## Mus musculus Rab21 (Ras-related protein Rab-21) (entries 1 to 205 of 410)

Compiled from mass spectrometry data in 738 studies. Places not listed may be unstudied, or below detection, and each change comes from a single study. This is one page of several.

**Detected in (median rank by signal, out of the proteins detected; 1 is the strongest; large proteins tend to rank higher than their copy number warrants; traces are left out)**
mini-oocytes; rank 220 of 6000 (1 study)
germinal vesicle oocytes; rank 210 of 3800 (2 studies, 170 to 260)
late 2-cell embryo; rank 300 of 5200 (2 studies, 240 to 360)
metaphase II oocytes; rank 170 of 1600 (1 study)
late 1-cell embryo; rank 310 of 5200 (2 studies, 240 to 380)
2-cell embryo; rank 220 of 1800 (2 studies, 150 to 300)
MII oocytes; rank 320 of 3800 (4 studies, 230 to 370)
Y1 cells; rank 330 of 3400 (1 study)
1-cell embryo; rank 270 of 2000 (2 studies, 150 to 390)
full-grown oocytes; rank 350 of 3200 (2 studies, 200 to 500)
hippocampal CA pyramidal cell layer; rank 390 of 3800 (1 study)
dentate gyrus granule cell layer; rank 410 of 3700 (1 study)
oocytes and preimplantation embryos; rank 340 of 2600 (1 study)
marginal zone B cells; rank 490 of 4900 (1 study)
splenic marginal zone B cells; rank 490 of 4900 (1 study)
4-cell embryo; rank 320 of 1700 (4 studies, 170 to 360)
liver-recruited macrophages; rank 550 of 4600 (1 study)
kidney glomerulus; rank 780 of 8800 (1 study)
glomeruli; rank 820 of 9700 (1 study)
bone marrow neutrophils; rank 510 of 3700 (4 studies, 350 to 520)
8-cell embryo; rank 370 of 1900 (4 studies, 170 to 420)
mast cells; rank 720 of 6600 (1 study)
morula; rank 440 of 2400 (4 studies, 280 to 1400)
spinal cord macrophages; rank 850 of 8400 (1 study)
blood myeloid cells; rank 730 of 6000 (1 study)
spleen B cells; rank 730 of 5900 (2 studies, 720 to 750)
pericytes; rank 680 of 5000 (1 study)
cancer-associated fibroblasts; rank 740 of 5500 (1 study)
cultured microglia; rank 840 of 7000 (1 study)
Hoxb8-derived macrophages; rank 720 of 5100 (2 studies, 590 to 840)
right atrium; rank 750 of 5500 (2 studies, 600 to 900)
macrophages; rank 770 of 5500 (2 studies, 700 to 840)
left atrium; rank 760 of 5300 (2 studies, 580 to 940)
thoracic aorta; rank 940 of 7900 (1 study)
activated B cells; rank 930 of 7800 (2 studies, 670 to 1200)
oocytes; rank 500 of 2000 (8 studies, middle half 320 to 560)
natural killer cells; rank 760 of 4600 (2 studies, 690 to 840)
nucleus pulposus; rank 770 of 4300 (1 study)
cortical thymic epithelial cells; rank 640 of 2900 (1 study)
alveolar macrophages; rank 750 of 4000 (1 study)
left ventricle; rank 830 of 4700 (6 studies, 480 to 1100)
Hoxb8-derived neutrophils; rank 780 of 3900 (1 study)
E0771 cells; rank 960 of 6000 (1 study)
stomach; rank 1100 of 7700 (3 studies, 470 to 2200)
tenocytes; rank 990 of 6200 (1 study)
hepatoma cells; rank 1200 of 8600 (1 study)
KPK cells; rank 770 of 3700 (1 study)
right ventricle; rank 880 of 4800 (4 studies, 810 to 1100)
dentate gyrus; rank 910 of 4700 (1 study)
naive CD8+ T cells; rank 910 of 4700 (2 studies, 780 to 1000)
splenic red pulp macrophages; rank 1100 of 6400 (1 study)
C2C12 cells; rank 1000 of 6100 (2 studies)
thymus; rank 1200 of 7800 (3 studies, 980 to 1500)
podocytes; rank 990 of 5500 (2 studies, 910 to 1100)
KP-1 cells; rank 810 of 3600 (1 study)
adipose tissue; rank 1100 of 6500 (1 study)
Neuro-2a cells; rank 990 of 5200 (4 studies, 510 to 1800)
hypothalamus; rank 970 of 5000 (8 studies, middle half 820 to 1100)
peritoneal mast cells; rank 950 of 4700 (1 study)
colon (Mus musculus with Citrobacter rodentium); rank 960 of 4700 (1 study)
skin fibroblasts; rank 1000 of 5400 (1 study)
bEnd.3 cells; rank 1000 of 5300 (2 studies, 380 to 1700)
calvaria; rank 960 of 4600 (1 study)
middle cerebral artery; rank 470 of 1100 (1 study)
activated CD4+ T cells; rank 980 of 4600 (2 studies)
corpus callosum; rank 1000 of 5100 (2 studies, 900 to 1200)
large intestine; rank 1300 of 7300 (1 study)
dorsal root ganglion; rank 1300 of 7900 (3 studies, 990 to 1600)
pancreatic cancer cells; rank 1300 of 7100 (1 study)
peritoneal macrophages; rank 1200 of 6800 (1 study)
gonadal adipose tissue; rank 1200 of 6400 (1 study)
cerebellum; rank 1100 of 5500 (9 studies, middle half 970 to 1700)
midbrain; rank 1100 of 5100 (1 study)
C2C12 myotubes; rank 940 of 3700 (4 studies, 460 to 1300)
pancreatic islets; rank 1200 of 5700 (6 studies, 870 to 2100)
TtT/GF cells; rank 700 of 2000 (1 study)
lineage-negative bone marrow cells; rank 1000 of 4000 (1 study)
ventral tegmental area; rank 900 of 3200 (1 study)
small mesenteric artery; rank 520 of 1100 (1 study)
bone marrow; rank 1100 of 4400 (4 studies, 740 to 1600)
subcutaneous white adipose tissue; rank 1300 of 6100 (3 studies, 1200 to 1700)
brain endothelial cells; rank 980 of 3700 (6 studies, 430 to 1200)
soleus muscle; rank 1100 of 4500 (6 studies, 750 to 1800)
superior mesenteric artery; rank 800 of 2400 (1 study)
bone marrow-derived macrophages; rank 980 of 3600 (13 studies, middle half 820 to 1100)
J774A.1 cells; rank 1300 of 5900 (1 study)
glomerulus; rank 1200 of 5100 (4 studies, 940 to 1700)
IMG microglial cells; rank 1500 of 7700 (2 studies)
bone marrow-derived dendritic cells; rank 900 of 2900 (2 studies, 760 to 1000)
MutuDC cells; rank 1400 of 6400 (1 study)
orthotopic ovarian tumor; rank 520 of 930 (1 study)
BMA3.1A7 cells; rank 1300 of 5500 (1 study)
lung adenocarcinoma cells; rank 1300 of 5500 (1 study)
mixed forebrain culture; rank 990 of 3300 (1 study)
spleen; rank 1400 of 6300 (12 studies, middle half 1100 to 1700)
cerebral microvessels; rank 830 of 2300 (1 study)
microglia; rank 1300 of 5600 (10 studies, middle half 1100 to 1600)
primary myoblasts; rank 1200 of 5000 (2 studies, 1200 to 1300)
extensor digitorum longus muscle; rank 1000 of 3400 (2 studies)
glomerular endothelial cells; rank 1100 of 4000 (1 study)
striatum; rank 1300 of 5100 (9 studies, middle half 1100 to 1600)
pelvis; rank 1400 of 6100 (1 study)
bone marrow pro/pre-B cells; rank 1200 of 4200 (1 study)
cytotoxic T cells; rank 1500 of 6600 (5 studies, 1200 to 1500)
prostate; rank 1000 of 3100 (2 studies, 380 to 1600)
CD8+ T cells; rank 1500 of 6500 (14 studies, middle half 1300 to 1600)
subcutaneous adipose tissue; rank 1400 of 6200 (2 studies, 1400 to 1500)
aortic root; rank 900 of 2400 (1 study)
preosteoclasts; rank 1400 of 5600 (1 study)
forearm bone; rank 1500 of 6400 (1 study)
brown adipose tissue; rank 1200 of 4300 (11 studies, middle half 1100 to 1300)
RAW264.7 cells; rank 1300 of 5100 (4 studies, 940 to 1700)
activated splenocytes; rank 1300 of 5000 (1 study)
heart infarct border zone; rank 1000 of 2900 (1 study)
bone marrow-derived macrophages (Mus musculus with Mycobacterium avium); rank 860 of 2100 (1 study)
pancreatic cancer organoids; rank 1300 of 5100 (1 study)
small cell lung cancer cells; rank 1400 of 5700 (1 study)
naive CD4+ T cells; rank 1100 of 3500 (4 studies, 580 to 1300)
cortico-hippocampal neurons; rank 1200 of 3800 (1 study)
cultured hippocampal neurons; rank 1300 of 4400 (1 study)
mesangial cells; rank 1100 of 3500 (1 study)
intestinal epithelial cells; rank 1600 of 7300 (1 study)
femur; rank 1500 of 6200 (1 study)
calvarial osteoblasts; rank 1300 of 4800 (1 study)
hippocampal neurons; rank 1600 of 7300 (2 studies, 1200 to 2100)
embryonic fibroblasts; rank 1300 of 4800 (26 studies, middle half 1100 to 1900)
CLU177 cells; rank 1200 of 4100 (1 study)
sciatic nerve; rank 1400 of 5500 (6 studies, 910 to 1600)
B cells; rank 1500 of 6000 (3 studies, 560 to 2800)
primary neurons; rank 1900 of 9200 (1 study)
kidney; rank 1400 of 5100 (25 studies, middle half 1300 to 1800)
peritoneal exudate cells; rank 1300 of 4700 (1 study)
gonadal white adipocytes; rank 1700 of 7600 (1 study)
monocytic MDSCs; rank 850 of 1900 (1 study)
immortalized bone marrow-derived macrophages; rank 1400 of 5100 (3 studies, 1300 to 2300)
BV-2 cells; rank 1500 of 6100 (4 studies, 1000 to 2000)
forebrain excitatory neurons; rank 1300 of 4700 (1 study)
reticulocytes; rank 870 of 1900 (1 study)
lung neutrophils; rank 1300 of 4000 (2 studies, 530 to 2000)
frontal cortex; rank 1500 of 5400 (2 studies, 1000 to 1900)
round spermatids; rank 1600 of 6100 (2 studies, 1100 to 2000)
epididymal white adipose tissue; rank 1500 of 5500 (4 studies, 500 to 1700)
brain; rank 1400 of 5000 (40 studies, middle half 1200 to 1600)
NIH-3T3 cells; rank 1400 of 4600 (8 studies, middle half 1100 to 1700)
bone marrow-derived dendritic cells (Mus musculus with Murine coronavirus); rank 1000 of 2600 (1 study)
hippocampus; rank 1300 of 4200 (44 studies, middle half 1100 to 1500)
3T3-L1 adipocytes; rank 1100 of 3000 (1 study)
skin; rank 1100 of 2700 (3 studies, 980 to 2100)
paw skin; rank 1700 of 6900 (2 studies, 1100 to 2300)
CD4+ T cells; rank 1700 of 6600 (8 studies, middle half 1300 to 2400)
lung; rank 1500 of 5000 (21 studies, middle half 1200 to 1800)
jejunum; rank 1500 of 5400 (3 studies, 1300 to 2700)
neuroblastoma tumor; rank 1900 of 8200 (2 studies, 1500 to 2300)
skeletal muscle fibers; rank 890 of 1800 (1 study)
MIN6 cells; rank 1600 of 5600 (2 studies, 810 to 2300)
blood progenitor cells; rank 1900 of 8300 (1 study)
lung tumor; rank 1500 of 5000 (2 studies, 1100 to 1900)
heart; rank 1300 of 3700 (34 studies, middle half 900 to 1500)
muscle; rank 1200 of 3500 (3 studies, 480 to 1400)
embryo; rank 1500 of 5400 (2 studies, 520 to 2600)
muscle satellite cells; rank 1100 of 2700 (1 study)
cerebral cortex; rank 1600 of 5600 (12 studies, middle half 1400 to 2100)
blood basophils; rank 1300 of 3700 (1 study)
RAW264.7 cells (Mus musculus with Streptococcus suis); rank 1100 of 2800 (1 study)
cardiomyocytes; rank 910 of 1800 (3 studies, 480 to 1100)
quadriceps muscle; rank 1200 of 3100 (3 studies, 1100 to 2000)
lymph node fibroblastic reticular cells; rank 1100 of 2800 (1 study)
brainstem; rank 1500 of 5000 (2 studies, 1300 to 1700)
visceral adipose tissue; rank 1700 of 6300 (2 studies, 1500 to 2000)
GT1-7 cells; rank 1300 of 3700 (1 study)
muscle stem cells; rank 1700 of 5900 (2 studies, 1200 to 2100)
immortalized macrophages; rank 1500 of 4900 (1 study)
cortex; rank 1400 of 4200 (3 studies, 870 to 1600)
pancreas; rank 1900 of 7400 (2 studies, 1800 to 2100)
hematopoietic progenitor cells; rank 1800 of 6600 (1 study)
diaphragm; rank 1800 of 6100 (1 study)
MEF cells; rank 1600 of 5100 (1 study)
retina; rank 1300 of 3100 (13 studies, middle half 1000 to 1600)
Paneth cells (Mus musculus with Salmonella enterica); rank 1500 of 4600 (1 study)
heart left ventricle; rank 1500 of 4200 (5 studies, 960 to 2500)
Paneth cells; rank 1500 of 4600 (1 study)
AML12 cells; rank 1500 of 4100 (3 studies, 1100 to 2300)
colon epithelium (Mus musculus with Citrobacter rodentium); rank 1800 of 6300 (1 study)
liver endothelial cells; rank 1500 of 4100 (1 study)
AML cells; rank 1700 of 5600 (1 study)
leukemia stem cells; rank 1800 of 6100 (2 studies)
olfactory bulb; rank 1400 of 3600 (3 studies, 930 to 1500)
spinal cord; rank 1300 of 3300 (5 studies, 1300 to 1700)
granulosa cells; rank 1300 of 3200 (1 study)
saliva; rank 1200 of 2700 (1 study)
MPC3 cells; rank 1200 of 2500 (1 study)
astrocytes; rank 2000 of 6800 (2 studies, 1800 to 2100)
CT26 cells; rank 1100 of 2100 (1 study)
bone marrow inflammatory monocytes; rank 2000 of 6700 (1 study)
Ba/F3 cells; rank 1700 of 4900 (3 studies, 1400 to 1900)
colon; rank 1500 of 3700 (8 studies, middle half 1400 to 1700)
LLC cells; rank 1800 of 5500 (1 study)
cortical cultures (Mus musculus with Human alphaherpesvirus 1); rank 1600 of 4100 (1 study)
gastrocnemius muscle; rank 1400 of 3100 (6 studies, 610 to 2100)
Hepa 1-6 cells; rank 1900 of 6100 (2 studies, 1400 to 2500)
LSK hematopoietic stem and progenitor cells; rank 960 of 1500 (1 study)
Hoxb8 progenitor cells; rank 1700 of 4800 (1 study)
cortical cultures; rank 1600 of 4200 (1 study)
aorta; rank 1600 of 4000 (4 studies, 1000 to 2200)
small intestine epithelium; rank 1600 of 4200 (2 studies, 1400 to 1900)